== Gallus gallus MRPS11 (Uncharacterized protein) [Q5ZL20] ==

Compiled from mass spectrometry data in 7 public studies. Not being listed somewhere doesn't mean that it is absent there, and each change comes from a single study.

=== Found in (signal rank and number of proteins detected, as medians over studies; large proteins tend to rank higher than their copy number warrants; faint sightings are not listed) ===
DT40 cells; no. 1800 of 5100 (2 studies, 1200 to 2400)
midbrain; no. 2100 of 5800 (1 study)
chondrogenic micromass culture; no. 2900 of 5900 (1 study)
brain; no. 3300 of 6300 (1 study)
liver; no. 3100 of 5300 (1 study)

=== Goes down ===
day 15 vs day 1 of chondrogenic culture [chondrogenic micromass cultures from chicken embryonic limb bud chondroprogenitor cells]: 1.9x (n=3)

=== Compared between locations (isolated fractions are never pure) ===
migrasomes (trypsin) vs cell body [Gallus gallus embryo cells]: 1.9x higher (n=2)